Mitochondrial import receptor subunit TOM40B (Tomm40l), Rattus norvegicus

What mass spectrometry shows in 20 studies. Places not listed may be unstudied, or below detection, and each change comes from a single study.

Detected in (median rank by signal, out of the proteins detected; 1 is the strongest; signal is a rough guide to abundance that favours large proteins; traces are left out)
* lateral septum; no. 1500 of 3800 (1 study)
* spinal cord; no. 2200 of 6200 (3 studies, 2100 to 3500)
* cerebellar white matter; no. 2300 of 4900 (1 study)
* cerebellum molecular layer; no. 2400 of 5100 (1 study)
* medial amygdala; no. 2500 of 4500 (1 study)
* heart left ventricle; no. 2300 of 3600 (2 studies, 2200 to 2400)
* heart; no. 2800 of 5500 (4 studies, 2200 to 3300)
* hippocampus; no. 3700 of 8500 (2 studies, 2800 to 4600)
* left ventricle; no. 3100 of 5400 (1 study)
* frontal cortex; no. 3400 of 5800 (2 studies, 3100 to 3600)
* left atrium; no. 3500 of 5600 (1 study)
* right ventricle; no. 3700 of 5300 (1 study)
* right atrium; no. 4000 of 5700 (1 study)
* kidney; no. 4700 of 7600 (2 studies, 4000 to 5400)
* neurointermediate lobe of pituitary; no. 5100 of 7800 (1 study)

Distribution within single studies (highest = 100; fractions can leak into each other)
* fractions of INS-1E cells: nucleus 100, whole 10, membranes 7

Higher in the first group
* spinal cord of adult Sprague-Dawley rats; cryoapplication spinal cord injury site vs intact (15 h): 1.9-fold (n=2)

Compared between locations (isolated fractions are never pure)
* Rattus norvegicus INS-1E cells; nucleus vs total lysate: 9.7-fold higher (n=3)